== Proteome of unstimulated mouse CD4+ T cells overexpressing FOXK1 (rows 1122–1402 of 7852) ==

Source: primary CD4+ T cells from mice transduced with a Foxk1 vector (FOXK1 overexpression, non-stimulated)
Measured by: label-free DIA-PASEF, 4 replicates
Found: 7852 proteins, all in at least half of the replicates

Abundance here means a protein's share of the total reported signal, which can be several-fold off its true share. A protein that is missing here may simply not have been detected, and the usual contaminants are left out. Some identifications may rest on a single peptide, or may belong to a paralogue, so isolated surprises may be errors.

{"gene": "Clic4", "name": "Chloride intracellular channel protein 4", "amount (%)": 0.017}
{"gene": "Hspa14", "name": "Heat shock 70 kDa protein 14", "amount (%)": 0.017}
{"gene": "Hars2", "name": "Histidine--tRNA ligase, mitochondrial", "amount (%)": 0.017}
{"gene": "Sp100", "name": "Nuclear antigen Sp100", "amount (%)": 0.017}
{"gene": "Hadh", "name": "Hydroxyacyl-coenzyme A dehydrogenase, mitochondrial", "amount (%)": 0.017}
{"gene": "Fam98b", "name": "Protein FAM98B", "amount (%)": 0.017}
{"gene": "Itpa", "name": "Inosine triphosphate pyrophosphatase", "amount (%)": 0.017}
{"gene": "Anxa7", "name": "Annexin A7", "amount (%)": 0.017}
{"gene": "Sptan1", "name": "Spectrin alpha chain, non-erythrocytic 1", "amount (%)": 0.017}
{"gene": "Pcmt1", "name": "Protein-L-isoaspartate(D-aspartate) O-methyltransferase", "amount (%)": 0.017}
{"gene": "Pgrmc2", "name": "Membrane-associated progesterone receptor component 2", "amount (%)": 0.017}
{"gene": "Safb2", "name": "Scaffold attachment factor B2", "amount (%)": 0.017}
{"gene": "Gls", "name": "Glutaminase kidney isoform, mitochondrial", "amount (%)": 0.017}
{"gene": "Cox7b", "name": "Cytochrome c oxidase subunit 7B, mitochondrial", "amount (%)": 0.017}
{"gene": "Ndufa13", "name": "NADH dehydrogenase [ubiquinone] 1 alpha subcomplex subunit 13", "amount (%)": 0.016}
{"gene": "Snrpe", "name": "Small nuclear ribonucleoprotein E", "amount (%)": 0.016}
{"gene": "Myg1", "name": "MYG1 exonuclease", "amount (%)": 0.016}
{"gene": "Prkaca", "name": "cAMP-dependent protein kinase catalytic subunit alpha", "amount (%)": 0.016}
{"gene": "Utrn", "name": "Utrophin", "amount (%)": 0.016}
{"gene": "Rab6a", "name": "Ras-related protein Rab-6A", "amount (%)": 0.016}
{"gene": "Trbc1", "name": "T cell receptor beta, constant region 1", "amount (%)": 0.016}
{"gene": "Bcl7b", "name": "B-cell CLL/lymphoma 7 protein family member B", "amount (%)": 0.016}
{"gene": "Dnajc7", "name": "DnaJ homolog subfamily C member 7", "amount (%)": 0.016}
{"gene": "Srprb", "name": "Signal recognition particle receptor subunit beta", "amount (%)": 0.016}
{"gene": "Eif5", "name": "Eukaryotic translation initiation factor 5", "amount (%)": 0.016}
{"gene": "Ctsz", "name": "Cathepsin Z", "amount (%)": 0.016}
{"gene": "Larp1", "name": "La-related protein 1", "amount (%)": 0.016}
{"gene": "Upf1", "name": "Regulator of nonsense transcripts 1", "amount (%)": 0.016}
{"gene": "Ndufa8", "name": "NADH dehydrogenase [ubiquinone] 1 alpha subcomplex subunit 8", "amount (%)": 0.016}
{"gene": "Parp1", "name": "Poly [ADP-ribose] polymerase", "amount (%)": 0.016}
{"gene": "Epsti1", "name": "Epithelial-stromal interaction protein 1", "amount (%)": 0.016}
{"gene": "Coro7", "name": "Coronin-7", "amount (%)": 0.016}
{"gene": "Ppp1r7", "name": "Protein phosphatase 1 regulatory subunit 7", "amount (%)": 0.016}
{"gene": "Ahcyl1", "name": "S-adenosylhomocysteine hydrolase-like protein 1", "amount (%)": 0.016}
{"gene": "Pura", "name": "Transcriptional activator protein Pur-alpha", "amount (%)": 0.016}
{"gene": "Cr1l", "name": "Complement component receptor 1-like protein", "amount (%)": 0.016}
{"gene": "Ap2b1", "name": "AP-2 complex subunit beta", "amount (%)": 0.016}
{"gene": "Scamp3", "name": "Secretory carrier-associated membrane protein 3", "amount (%)": 0.016}
{"gene": "Actr1a", "name": "Alpha-centractin", "amount (%)": 0.016}
{"gene": "Smc3", "name": "Structural maintenance of chromosomes protein 3", "amount (%)": 0.016}
{"gene": "Arpc5l", "name": "Actin-related protein 2/3 complex subunit 5-like protein", "amount (%)": 0.016}
{"gene": "Mtpn", "name": "Myotrophin", "amount (%)": 0.016}
{"gene": "Arl6ip5", "name": "PRA1 family protein 3", "amount (%)": 0.016}
{"gene": "Acat2", "name": "Acetyl-CoA acetyltransferase, cytosolic", "amount (%)": 0.016}
{"gene": "Apex1", "name": "DNA repair nuclease/redox regulator APEX1", "amount (%)": 0.016}
{"gene": "Capn1", "name": "Calpain-1 catalytic subunit", "amount (%)": 0.016}
{"gene": "Manf", "name": "Mesencephalic astrocyte-derived neurotrophic factor", "amount (%)": 0.016}
{"gene": "Ndufs5", "name": "NADH dehydrogenase [ubiquinone] iron-sulfur protein 5", "amount (%)": 0.016}
{"gene": "Atp6v1b2", "name": "V-type proton ATPase subunit B, brain isoform", "amount (%)": 0.016}
{"gene": "Msh6", "name": "DNA mismatch repair protein Msh6", "amount (%)": 0.016}
{"gene": "Apoa1", "name": "Apolipoprotein A-I", "amount (%)": 0.016}
{"gene": "Smarcc1", "name": "SWI/SNF complex subunit SMARCC1", "amount (%)": 0.016}
{"gene": "Bicd2", "name": "Protein bicaudal D homolog 2", "amount (%)": 0.016}
{"gene": "Ddx3y", "name": "ATP-dependent RNA helicase DDX3Y", "amount (%)": 0.016}
{"gene": "Phf5a", "name": "PHD finger-like domain-containing protein 5A", "amount (%)": 0.016}
{"gene": "Cat", "name": "Catalase", "amount (%)": 0.016}
{"gene": "Naa15", "name": "N(alpha)-acetyltransferase 15, NatA auxiliary subunit", "amount (%)": 0.016}
{"gene": "Nudcd2", "name": "NudC domain-containing protein 2", "amount (%)": 0.016}
{"gene": "Npepps", "name": "Puromycin-sensitive aminopeptidase", "amount (%)": 0.016}
{"gene": "Nup35", "name": "Nucleoporin NUP35", "amount (%)": 0.016}
{"gene": "Ebna1bp2", "name": "Probable rRNA-processing protein EBP2", "amount (%)": 0.016}
{"gene": "Prmt5", "name": "Protein arginine N-methyltransferase 5", "amount (%)": 0.016}
{"gene": "Sec24c", "name": "Sec24 related gene family, member C (S. cerevisiae)", "amount (%)": 0.016}
{"gene": "Erp44", "name": "Endoplasmic reticulum resident protein 44", "amount (%)": 0.016}
{"gene": "Chtop", "name": "Chromatin target of PRMT1 protein", "amount (%)": 0.016}
{"gene": "Arhgef6", "name": "Rho guanine nucleotide exchange factor 6", "amount (%)": 0.016}
{"gene": "Nmt1", "name": "Glycylpeptide N-tetradecanoyltransferase 1", "amount (%)": 0.016}
{"gene": "Ctsc", "name": "Dipeptidyl peptidase 1", "amount (%)": 0.016}
{"gene": "Ap1m1", "name": "AP-1 complex subunit mu-1", "amount (%)": 0.016}
{"gene": "Xpo7", "name": "Exportin-7", "amount (%)": 0.016}
{"gene": "Lsm14a", "name": "Protein LSM14 homolog A", "amount (%)": 0.016}
{"gene": "Fam3c", "name": "Protein FAM3C", "amount (%)": 0.016}
{"gene": "Tcerg1", "name": "Transcription elongation regulator 1", "amount (%)": 0.016}
{"gene": "RTRAF", "name": "RNA transcription, translation and transport factor protein", "amount (%)": 0.016}
{"gene": "Rexo2", "name": "Oligoribonuclease, mitochondrial", "amount (%)": 0.016}
{"gene": "Lsm4", "name": "U6 snRNA-associated Sm-like protein LSm4", "amount (%)": 0.016}
{"gene": "Abcf2", "name": "ATP-binding cassette sub-family F member 2", "amount (%)": 0.016}
{"gene": "Wdr12", "name": "Ribosome biogenesis protein WDR12", "amount (%)": 0.016}
{"gene": "Snrnp40", "name": "U5 small nuclear ribonucleoprotein 40 kDa protein", "amount (%)": 0.016}
{"gene": "Srp72", "name": "Signal recognition particle subunit SRP72", "amount (%)": 0.015}
{"gene": "Arhgap9", "name": "ArhGAP9", "amount (%)": 0.015}
{"gene": "Elmo1", "name": "Engulfment and cell motility protein 1", "amount (%)": 0.015}
{"gene": "Ptpn1", "name": "Tyrosine-protein phosphatase non-receptor type 1", "amount (%)": 0.015}
{"gene": "Ppp6c", "name": "Serine/threonine-protein phosphatase 6 catalytic subunit", "amount (%)": 0.015}
{"gene": "Cdc5l", "name": "Cell division cycle 5-like protein", "amount (%)": 0.015}
{"gene": "Srpk1", "name": "SRSF protein kinase 1", "amount (%)": 0.015}
{"gene": "Irgm1", "name": "Immunity-related GTPase family M protein 1", "amount (%)": 0.015}
{"gene": "Septin2", "name": "Septin-2", "amount (%)": 0.015}
{"gene": "Psmd5", "name": "26S proteasome non-ATPase regulatory subunit 5", "amount (%)": 0.015}
{"gene": "Acsl4", "name": "Long-chain-fatty-acid--CoA ligase 4", "amount (%)": 0.015}
{"gene": "Gvin1", "name": "Interferon-induced very large GTPase 1", "amount (%)": 0.015}
{"gene": "Sin3a", "name": "Paired amphipathic helix protein Sin3a", "amount (%)": 0.015}
{"gene": "Rpl37", "name": "Large ribosomal subunit protein eL37", "amount (%)": 0.015}
{"gene": "Pfdn6", "name": "Prefoldin subunit 6", "amount (%)": 0.015}
{"gene": "Poldip3", "name": "Polymerase delta-interacting protein 3", "amount (%)": 0.015}
{"gene": "Wdr43", "name": "WD repeat-containing protein 43", "amount (%)": 0.015}
{"gene": "Fkbp2", "name": "Peptidyl-prolyl cis-trans isomerase FKBP2", "amount (%)": 0.015}
{"gene": "Aurkb", "name": "Aurora kinase B", "amount (%)": 0.015}
{"gene": "Kiaa2013", "name": "Uncharacterized protein KIAA2013", "amount (%)": 0.015}
{"gene": "Srp19", "name": "Signal recognition particle 19 kDa protein", "amount (%)": 0.015}
{"gene": "Smchd1", "name": "Structural maintenance of chromosomes flexible hinge domain-containing protein 1", "amount (%)": 0.015}
{"gene": "Smarcd2", "name": "SWI/SNF-related matrix-associated actin-dependent regulator of chromatin subfamily D member 2", "amount (%)": 0.015}
{"gene": "Smu1", "name": "WD40 repeat-containing protein SMU1", "amount (%)": 0.015}
{"gene": "Hdlbp", "name": "Vigilin", "amount (%)": 0.015}
{"gene": "Csnk1a1", "name": "Casein kinase I isoform alpha", "amount (%)": 0.015}
{"gene": "M6pr", "name": "Cation-dependent mannose-6-phosphate receptor", "amount (%)": 0.015}
{"gene": "Crocc", "name": "Rootletin", "amount (%)": 0.015}
{"gene": "Patz1", "name": "POZ (BTB) and AT hook-containing zinc finger 1", "amount (%)": 0.015}
{"gene": "Zbp1", "name": "Z-DNA-binding protein 1", "amount (%)": 0.015}
{"gene": "Adprh", "name": "ADP-ribosylhydrolase ARH1", "amount (%)": 0.015}
{"gene": "Naa50", "name": "N-alpha-acetyltransferase 50", "amount (%)": 0.015}
{"gene": "Rfc3", "name": "Replication factor C subunit 3", "amount (%)": 0.015}
{"gene": "Lyar", "name": "Cell growth-regulating nucleolar protein", "amount (%)": 0.015}
{"gene": "Prpf40a", "name": "Pre-mRNA-processing factor 40 homolog A", "amount (%)": 0.015}
{"gene": "Isoc1", "name": "Isochorismatase domain-containing protein 1", "amount (%)": 0.015}
{"gene": "Xrn2", "name": "5'-3' exoribonuclease 2", "amount (%)": 0.015}
{"gene": "Sacm1l", "name": "Phosphatidylinositol-3-phosphatase SAC1", "amount (%)": 0.015}
{"gene": "Nup205", "name": "Nucleoporin 205", "amount (%)": 0.015}
{"gene": "Ilf2", "name": "Interleukin enhancer-binding factor 2", "amount (%)": 0.015}
{"gene": "Aimp1", "name": "Aminoacyl tRNA synthase complex-interacting multifunctional protein 1", "amount (%)": 0.015}
{"gene": "Zranb2", "name": "Zinc finger Ran-binding domain-containing protein 2", "amount (%)": 0.015}
{"gene": "Themis", "name": "Protein THEMIS", "amount (%)": 0.015}
{"gene": "Grpel1", "name": "GrpE protein homolog 1, mitochondrial", "amount (%)": 0.015}
{"gene": "Hpf1", "name": "Histone PARylation factor 1", "amount (%)": 0.015}
{"gene": "Tut7", "name": "Terminal uridylyltransferase 7", "amount (%)": 0.015}
{"gene": "Rgs10", "name": "Regulator of G-protein signaling 10", "amount (%)": 0.015}
{"gene": "Tnfrsf18", "name": "Tumor necrosis factor receptor superfamily member 18", "amount (%)": 0.015}
{"gene": "Atp6v1g1", "name": "V-type proton ATPase subunit G 1", "amount (%)": 0.015}
{"gene": "Kng2", "name": "Kininogen 2", "amount (%)": 0.015}
{"gene": "Tbl1xr1", "name": "F-box-like/WD repeat-containing protein TBL1XR1", "amount (%)": 0.015}
{"gene": "Ndufs2", "name": "NADH dehydrogenase [ubiquinone] iron-sulfur protein 2, mitochondrial", "amount (%)": 0.015}
{"gene": "Pnp", "name": "Purine nucleoside phosphorylase", "amount (%)": 0.015}
{"gene": "Rprd1b", "name": "Regulation of nuclear pre-mRNA domain-containing protein 1B", "amount (%)": 0.015}
{"gene": "Srp68", "name": "Signal recognition particle subunit SRP68", "amount (%)": 0.015}
{"gene": "Erp29", "name": "Endoplasmic reticulum resident protein 29", "amount (%)": 0.015}
{"gene": "Tsnax", "name": "Translin-associated protein X", "amount (%)": 0.015}
{"gene": "Slfn1", "name": "Schlafen family member 1", "amount (%)": 0.015}
{"gene": "Mtrex", "name": "Exosome RNA helicase MTR4", "amount (%)": 0.015}
{"gene": "Cnot1", "name": "CCR4-NOT transcription complex subunit 1", "amount (%)": 0.015}
{"gene": "Mri1", "name": "Methylthioribose-1-phosphate isomerase", "amount (%)": 0.015}
{"gene": "Pak1ip1", "name": "p21-activated protein kinase-interacting protein 1", "amount (%)": 0.015}
{"gene": "Nup50", "name": "Nuclear pore complex protein Nup50", "amount (%)": 0.015}
{"gene": "Ndufa2", "name": "NADH dehydrogenase [ubiquinone] 1 alpha subcomplex subunit 2", "amount (%)": 0.015}
{"gene": "Clns1a", "name": "Methylosome subunit pICln", "amount (%)": 0.015}
{"gene": "Tm9sf2", "name": "Transmembrane 9 superfamily member 2", "amount (%)": 0.015}
{"gene": "Lsm2", "name": "U6 snRNA-associated Sm-like protein LSm2", "amount (%)": 0.015}
{"gene": "Nup98", "name": "Nuclear pore complex protein Nup98-Nup96", "amount (%)": 0.015}
{"gene": "Lamp1", "name": "Lysosome-associated membrane glycoprotein 1", "amount (%)": 0.015}
{"gene": "Zyx", "name": "Zyxin", "amount (%)": 0.014}
{"gene": "Pola1", "name": "DNA polymerase alpha catalytic subunit", "amount (%)": 0.014}
{"gene": "Cybc1", "name": "Cytochrome b-245 chaperone 1", "amount (%)": 0.014}
{"gene": "Atxn2l", "name": "Ataxin-2-like protein", "amount (%)": 0.014}
{"gene": "Selenbp1", "name": "Methanethiol oxidase", "amount (%)": 0.014}
{"gene": "Nop16", "name": "Nucleolar protein 16", "amount (%)": 0.014}
{"gene": "Stk10", "name": "Serine/threonine-protein kinase 10", "amount (%)": 0.014}
{"gene": "Echs1", "name": "Enoyl-CoA hydratase, mitochondrial", "amount (%)": 0.014}
{"gene": "Tbcb", "name": "Tubulin-folding cofactor B", "amount (%)": 0.014}
{"gene": "Prps2", "name": "Ribose-phosphate pyrophosphokinase 2", "amount (%)": 0.014}
{"gene": "Uggt1", "name": "UDP-glucose:glycoprotein glucosyltransferase 1", "amount (%)": 0.014}
{"gene": "Cars1", "name": "Cysteine--tRNA ligase, cytoplasmic", "amount (%)": 0.014}
{"gene": "Blmh", "name": "Bleomycin hydrolase", "amount (%)": 0.014}
{"gene": "Tram1", "name": "Translocating chain-associated membrane protein 1", "amount (%)": 0.014}
{"gene": "Denr", "name": "Density-regulated protein", "amount (%)": 0.014}
{"gene": "Cyb5r3", "name": "NADH-cytochrome b5 reductase 3", "amount (%)": 0.014}
{"gene": "Snx12", "name": "Sorting nexin 12", "amount (%)": 0.014}
{"gene": "Spcs1", "name": "Signal peptidase complex subunit 1", "amount (%)": 0.014}
{"gene": "Ddx46", "name": "Probable ATP-dependent RNA helicase DDX46", "amount (%)": 0.014}
{"gene": "Rtn4", "name": "Reticulon-4", "amount (%)": 0.014}
{"gene": "Rfc4", "name": "Replication factor C subunit 4", "amount (%)": 0.014}
{"gene": "Cwc15", "name": "Spliceosome-associated protein CWC15 homolog", "amount (%)": 0.014}
{"gene": "Ap2m1", "name": "AP-2 complex subunit mu", "amount (%)": 0.014}
{"gene": "Rab21", "name": "Ras-related protein Rab-21", "amount (%)": 0.014}
{"gene": "Pacs1", "name": "Phosphofurin acidic cluster sorting protein 1", "amount (%)": 0.014}
{"gene": "Ddx52", "name": "Probable ATP-dependent RNA helicase DDX52", "amount (%)": 0.014}
{"gene": "Msh2", "name": "DNA mismatch repair protein Msh2", "amount (%)": 0.014}
{"gene": "Mtdh", "name": "Protein LYRIC", "amount (%)": 0.014}
{"gene": "Polr2h", "name": "DNA-directed RNA polymerases I, II, and III subunit RPABC3", "amount (%)": 0.014}
{"gene": "Grk2", "name": "Beta-adrenergic receptor kinase 1", "amount (%)": 0.014}
{"gene": "QNG1", "name": "Queuosine 5'-phosphate N-glycosylase/hydrolase", "amount (%)": 0.014}
{"gene": "Ipo7", "name": "Importin-7", "amount (%)": 0.014}
{"gene": "Ripk3", "name": "Receptor-interacting serine/threonine-protein kinase 3", "amount (%)": 0.014}
{"gene": "Usp24", "name": "Ubiquitin carboxyl-terminal hydrolase 24", "amount (%)": 0.014}
{"gene": "Wdr5", "name": "WD repeat-containing protein 5", "amount (%)": 0.014}
{"gene": "Dlat", "name": "Dihydrolipoyllysine-residue acetyltransferase component of pyruvate dehydrogenase complex, mitochondrial", "amount (%)": 0.014}
{"gene": "Ap2a1", "name": "AP-2 complex subunit alpha-1", "amount (%)": 0.014}
{"gene": "Surf4", "name": "Surfeit locus protein 4", "amount (%)": 0.014}
{"gene": "Sbds", "name": "Ribosome maturation protein SBDS", "amount (%)": 0.014}
{"gene": "Pin4", "name": "Peptidyl-prolyl cis-trans isomerase NIMA-interacting 4", "amount (%)": 0.014}
{"gene": "Srsf9", "name": "Serine/arginine-rich splicing factor 9", "amount (%)": 0.014}
{"gene": "Rnpep", "name": "Aminopeptidase B", "amount (%)": 0.014}
{"gene": "Emd", "name": "Emerin", "amount (%)": 0.014}
{"gene": "Zmpste24", "name": "CAAX prenyl protease 1 homolog", "amount (%)": 0.014}
{"gene": "Supt5h", "name": "Transcription elongation factor SPT5", "amount (%)": 0.014}
{"gene": "Vps25", "name": "Vacuolar protein-sorting-associated protein 25", "amount (%)": 0.014}
{"gene": "Lrrc47", "name": "Leucine-rich repeat-containing protein 47", "amount (%)": 0.014}
{"gene": "Nusap1", "name": "Nucleolar and spindle-associated protein 1", "amount (%)": 0.014}
{"gene": "Gnas", "name": "Guanine nucleotide-binding protein G(s) subunit alpha isoforms XLas", "amount (%)": 0.014}
{"gene": "Sdhd", "name": "Succinate dehydrogenase [ubiquinone] cytochrome b small subunit, mitochondrial", "amount (%)": 0.014}
{"gene": "Pgls", "name": "6-phosphogluconolactonase", "amount (%)": 0.014}
{"gene": "Ranbp2", "name": "E3 SUMO-protein ligase RanBP2", "amount (%)": 0.014}
{"gene": "Prkar1a", "name": "cAMP-dependent protein kinase type I-alpha regulatory subunit", "amount (%)": 0.014}
{"gene": "Dpp4", "name": "Dipeptidyl peptidase 4", "amount (%)": 0.014}
{"gene": "Hnrnph2", "name": "Heterogeneous nuclear ribonucleoprotein H2", "amount (%)": 0.014}
{"gene": "Banf1", "name": "Barrier-to-autointegration factor", "amount (%)": 0.014}
{"gene": "Ccar2", "name": "Cell cycle and apoptosis regulator protein 2", "amount (%)": 0.014}
{"gene": "Ndufv1", "name": "NADH dehydrogenase [ubiquinone] flavoprotein 1, mitochondrial", "amount (%)": 0.014}
{"gene": "Prpf31", "name": "U4/U6 small nuclear ribonucleoprotein Prp31", "amount (%)": 0.014}
{"gene": "Itgb1", "name": "Integrin beta-1", "amount (%)": 0.014}
{"gene": "Fnbp1", "name": "Formin-binding protein 1", "amount (%)": 0.014}
{"gene": "Dnm1l", "name": "Dynamin-1-like protein", "amount (%)": 0.014}
{"gene": "Rap2c", "name": "Ras-related protein Rap-2c", "amount (%)": 0.014}
{"gene": "Csde1", "name": "Cold shock domain-containing protein E1", "amount (%)": 0.014}
{"gene": "Zc3hav1", "name": "Zinc finger CCCH type, antiviral 1", "amount (%)": 0.014}
{"gene": "Glo1", "name": "Lactoylglutathione lyase", "amount (%)": 0.014}
{"gene": "Ncbp1", "name": "Nuclear cap-binding protein subunit 1", "amount (%)": 0.014}
{"gene": "Hmgn5", "name": "High mobility group nucleosome-binding domain-containing protein 5", "amount (%)": 0.014}
{"gene": "Ctcf", "name": "Transcriptional repressor CTCF", "amount (%)": 0.014}
{"gene": "Ppil1", "name": "Peptidyl-prolyl cis-trans isomerase-like 1", "amount (%)": 0.014}
{"gene": "Xpnpep1", "name": "X-prolyl aminopeptidase (aminopeptidase P) 1, soluble", "amount (%)": 0.014}
{"gene": "Ap2s1", "name": "AP-2 complex subunit sigma", "amount (%)": 0.014}
{"gene": "Ifit1", "name": "Antiviral innate immune response effector IFIT1", "amount (%)": 0.014}
{"gene": "Dad1", "name": "Dolichyl-diphosphooligosaccharide--protein glycosyltransferase subunit DAD1", "amount (%)": 0.014}
{"gene": "Mfap1a/Mfap1b", "name": "Microfibrillar-associated protein 1A", "amount (%)": 0.014}
{"gene": "Pds5a", "name": "Sister chromatid cohesion protein PDS5 homolog A", "amount (%)": 0.014}
{"gene": "Suclg2", "name": "Succinate--CoA ligase [GDP-forming] subunit beta, mitochondrial", "amount (%)": 0.014}
{"gene": "Clint1", "name": "Clathrin interactor 1", "amount (%)": 0.014}
{"gene": "Srp9", "name": "Signal recognition particle 9 kDa protein", "amount (%)": 0.013}
{"gene": "Mtch2", "name": "Mitochondrial carrier homolog 2", "amount (%)": 0.013}
{"gene": "Cdk11b", "name": "Cyclin-dependent kinase 11B", "amount (%)": 0.013}
{"gene": "Phpt1", "name": "14 kDa phosphohistidine phosphatase", "amount (%)": 0.013}
{"gene": "Trrap", "name": "Transformation/transcription domain-associated protein", "amount (%)": 0.013}
{"gene": "Extl2", "name": "Exostosin-like 2", "amount (%)": 0.013}
{"gene": "Syngr2", "name": "Synaptogyrin-2", "amount (%)": 0.013}
{"gene": "Pitpna", "name": "Phosphatidylinositol transfer protein alpha isoform", "amount (%)": 0.013}
{"gene": "Wdr82", "name": "WD repeat-containing protein 82", "amount (%)": 0.013}
{"gene": "Mtarc2", "name": "Mitochondrial amidoxime reducing component 2", "amount (%)": 0.013}
{"gene": "Eif4g2", "name": "Eukaryotic translation initiation factor 4, gamma 2", "amount (%)": 0.013}
{"gene": "Rab27a", "name": "Ras-related protein Rab-27A", "amount (%)": 0.013}
{"gene": "Nifk", "name": "MKI67 FHA domain-interacting nucleolar phosphoprotein", "amount (%)": 0.013}
{"gene": "Banp", "name": "Protein BANP", "amount (%)": 0.013}
{"gene": "Cstb", "name": "Cystatin-B", "amount (%)": 0.013}
{"gene": "Napa", "name": "Alpha-soluble NSF attachment protein", "amount (%)": 0.013}
{"gene": "Qars1", "name": "Glutamine--tRNA ligase", "amount (%)": 0.013}
{"gene": "Yy1", "name": "Transcriptional repressor protein YY1", "amount (%)": 0.013}
{"gene": "Ubxn7", "name": "UBX domain-containing protein 7", "amount (%)": 0.013}
{"gene": "Prpsap1", "name": "Phosphoribosyl pyrophosphate synthetase-associated protein 1", "amount (%)": 0.013}
{"gene": "Serf2", "name": "Small EDRK-rich factor 2", "amount (%)": 0.013}
{"gene": "Polr2b", "name": "DNA-directed RNA polymerase II subunit RPB2", "amount (%)": 0.013}
{"gene": "Aifm1", "name": "Apoptosis-inducing factor 1, mitochondrial", "amount (%)": 0.013}
{"gene": "Mogs", "name": "Mannosyl-oligosaccharide glucosidase", "amount (%)": 0.013}
{"gene": "Sgta", "name": "Small glutamine-rich tetratricopeptide repeat-containing protein alpha", "amount (%)": 0.013}
{"gene": "Ykt6", "name": "Synaptobrevin homolog YKT6", "amount (%)": 0.013}
{"gene": "Map4", "name": "Microtubule-associated protein 4", "amount (%)": 0.013}
{"gene": "Sec31a", "name": "Protein transport protein Sec31A", "amount (%)": 0.013}
{"gene": "Ctbp1", "name": "C-terminal-binding protein 1", "amount (%)": 0.013}
{"gene": "Nxf1", "name": "Nuclear RNA export factor 1", "amount (%)": 0.013}
{"gene": "Gpx4", "name": "Phospholipid hydroperoxide glutathione peroxidase GPX4", "amount (%)": 0.013}
{"gene": "Tiprl", "name": "TIP41-like protein", "amount (%)": 0.013}
{"gene": "Copg2", "name": "Coatomer subunit gamma-2", "amount (%)": 0.013}
{"gene": "Dap", "name": "Death-associated protein 1", "amount (%)": 0.013}
{"gene": "Ndrg1", "name": "Protein NDRG1", "amount (%)": 0.013}
{"gene": "Nt5c3b", "name": "7-methylguanosine phosphate-specific 5'-nucleotidase", "amount (%)": 0.013}
{"gene": "Tmem254", "name": "Transmembrane protein 254", "amount (%)": 0.013}
{"gene": "Uhrf1", "name": "E3 ubiquitin-protein ligase UHRF1", "amount (%)": 0.013}
{"gene": "Krtcap2", "name": "Dolichyl-diphosphooligosaccharide--protein glycosyltransferase subunit KCP2", "amount (%)": 0.013}
{"gene": "Lman1", "name": "Protein ERGIC-53", "amount (%)": 0.013}
{"gene": "Arhgef2", "name": "Rho guanine nucleotide exchange factor 2", "amount (%)": 0.013}
{"gene": "Rcsd1", "name": "CapZ-interacting protein", "amount (%)": 0.013}
{"gene": "Cops4", "name": "COP9 signalosome complex subunit 4", "amount (%)": 0.013}
{"gene": "Ak3", "name": "GTP:AMP phosphotransferase AK3, mitochondrial", "amount (%)": 0.013}
{"gene": "Prpf6", "name": "Pre-mRNA-processing factor 6", "amount (%)": 0.013}
{"gene": "Ufc1", "name": "Ubiquitin-fold modifier-conjugating enzyme 1", "amount (%)": 0.013}
{"gene": "Ptms", "name": "Parathymosin", "amount (%)": 0.013}
{"gene": "Timm44", "name": "Mitochondrial import inner membrane translocase subunit TIM44", "amount (%)": 0.013}
{"gene": "Ehd3", "name": "EH domain-containing protein 3", "amount (%)": 0.013}
{"gene": "Vamp8", "name": "Vesicle-associated membrane protein 8", "amount (%)": 0.013}
{"gene": "Txnrd1", "name": "Thioredoxin reductase 1, cytoplasmic", "amount (%)": 0.013}
{"gene": "Adgre5", "name": "Adhesion G protein-coupled receptor E5", "amount (%)": 0.013}
{"gene": "Washc4", "name": "WASH complex subunit 4", "amount (%)": 0.013}
{"gene": "Pdcd11", "name": "Protein RRP5 homolog", "amount (%)": 0.013}
{"gene": "Stk17b", "name": "Serine/threonine-protein kinase 17B", "amount (%)": 0.013}